# Escherichia coli Heat shock protein 15 (hslR)

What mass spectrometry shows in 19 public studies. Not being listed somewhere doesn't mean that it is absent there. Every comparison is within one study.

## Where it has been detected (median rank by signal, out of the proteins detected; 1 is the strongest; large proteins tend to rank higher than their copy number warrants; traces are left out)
cultured cells; rank 1200 of 2100 (14 studies, middle half 1000 to 1400)
cultured cells (Escherichia coli with Escherichia virus T7); rank 1500 of 2700 (1 study)
cultured cells (Escherichia coli with Escherichia phage hildybeyeler); rank 1600 of 2400 (1 study)

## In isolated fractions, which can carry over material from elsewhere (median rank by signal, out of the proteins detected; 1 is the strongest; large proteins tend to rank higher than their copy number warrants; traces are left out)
cultured cells, 50S ribosomal subunits; rank 120 of 560 (1 study)

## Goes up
Escherichia coli K12 cells recovered from titanium discs after 24 h | nanopillar surface NW-850-5 vs smooth titanium control surface | 1.4x (n=3)
OOPS interphase (protein-RNA adducts) from UV-cross-linked Escherichia coli K-12 DH5α cells grown in M9LB medium | early stationary phase vs exponential phase | 1.4x (n=3)
Escherichia coli ATCC 25922 grown to early stationary phase in Mueller-Hinton broth | nitroxoline-resistant mutant M7 vs wild type | 2.2x (n=4)
Escherichia coli cells grown in M9 minimal medium | strain LY177 vs strain BW25113, both in glucose | 1.6x (n=3)

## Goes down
Escherichia coli K-12 MG1655 cells grown in Gutnick minimal medium and nitrogen-starved for 24 h | sdsR deletion vs wild type | 1.5x (n=3)
Escherichia coli K-12 MG1655 cells grown in Gutnick minimal medium and nitrogen-starved for 24 h | hfq deletion vs wild type | 3x (n=3)